TG 18:3_40:10

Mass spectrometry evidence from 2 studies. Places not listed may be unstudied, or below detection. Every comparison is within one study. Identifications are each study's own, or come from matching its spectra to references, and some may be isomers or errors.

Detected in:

- liver (Mus musculus): 1 study
- liver tumor (Mus musculus): 1 study

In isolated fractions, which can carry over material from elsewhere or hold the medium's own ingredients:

- SH-SY5Y cells, endolysosomes (Homo sapiens): 1 study

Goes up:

- high fat diet vs control diet, both PBS injected — liver of adult male C57BL/6N mice — 3.9× (n=4)